Mus musculus A0A068F126 – Glyco-gag polyprotein

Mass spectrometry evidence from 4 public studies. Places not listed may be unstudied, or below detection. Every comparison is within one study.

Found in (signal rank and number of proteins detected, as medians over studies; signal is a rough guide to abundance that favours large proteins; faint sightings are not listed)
- AML12 cells; #1400 of 3900 (2 studies, 190 to 2700)
- ML-1 cells; #3800 of 7000 (1 study)

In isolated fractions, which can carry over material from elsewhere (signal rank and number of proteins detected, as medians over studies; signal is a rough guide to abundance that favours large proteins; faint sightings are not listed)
- M1 myeloid leukemia cells, cell surface; #3 of 800 (1 study)